Metabolites detected in rat INS-1 832/13 insulinoma cells cultured without β-mercaptoethanol

INS-1 832/13 is a rat insulinoma line widely used as a model of the pancreatic β-cell because it secretes insulin in response to glucose. These cells are normally grown with β-mercaptoethanol, a thiol additive. Here they were kept for 24 hours in medium without it and put through a low-glucose (2.5 mM) insulin secretion assay. Polar metabolites were then extracted and measured by HILIC LC-MS in negative ion mode.

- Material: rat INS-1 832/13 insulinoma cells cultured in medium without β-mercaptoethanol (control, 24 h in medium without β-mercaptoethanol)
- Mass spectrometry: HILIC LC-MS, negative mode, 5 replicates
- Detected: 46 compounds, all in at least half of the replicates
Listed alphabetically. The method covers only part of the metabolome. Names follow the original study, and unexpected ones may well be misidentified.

| Name | Seen in |
| --- | --- |
| Adenine | 5/5 |
| Adenosine 3',5'-diphosphate | 5/5 |
| ADP-glucose | 5/5 |
| ADP-ribose | 5/5 |
| Alanine | 5/5 |
| Allothreonine | 5/5 |
| Aminoisobutyric acid | 5/5 |
| AMP | 5/5 |
| Anserine | 5/5 |
| Asparagine | 5/5 |
| Aspartic acid | 5/5 |
| beta-Glycerophosphoric acid | 5/5 |
| cAMP | 5/5 |
| Carnosine | 5/5 |
| CDP-Choline | 5/5 |
| CDP-Ethanolamine | 5/5 |
| Creatinine | 5/5 |
| dATP | 5/5 |
| dCDP | 5/5 |
| dCMP | 5/5 |
| Dihydroorotic acid | 5/5 |
| GABA | 5/5 |
| Gluconic acid | 5/5 |
| Glucose 1-phosphate | 5/5 |
| Glucose 6-phosphate | 5/5 |
| Glutamic acid | 5/5 |
| Guanidinosuccinic acid | 5/5 |
| Hydroxyproline | 5/5 |
| IMP | 5/5 |
| Inosine | 5/5 |
| Itaconic acid | 5/5 |
| Malic acid | 5/5 |
| N-Acetylaspartic acid | 5/5 |
| N-Acetylneuraminic acid | 5/5 |
| N-Acetylserine | 3/5 |
| NADP+ | 5/5 |
| Phosphocreatine | 5/5 |
| Phosphoethanolamine | 5/5 |
| Pterin | 5/5 |
| Pyroglutamic acid | 5/5 |
| Quinolinic acid | 5/5 |
| Succinic acid | 5/5 |
| Taurine | 5/5 |
| Thymidine monophosphate | 5/5 |
| UMP | 5/5 |
| Uric acid | 5/5 |

This is an unranked list of identified metabolites, so it shows what was detected rather than how abundant each one is. Most entries are central metabolites: nucleotides such as AMP, IMP, UMP and dATP, sugar phosphates such as glucose 6-phosphate and glucose 1-phosphate, amino acids, phosphocreatine and taurine. Negative-mode HILIC favours acidic and phosphorylated compounds, so the panel covers only part of the cell's metabolism.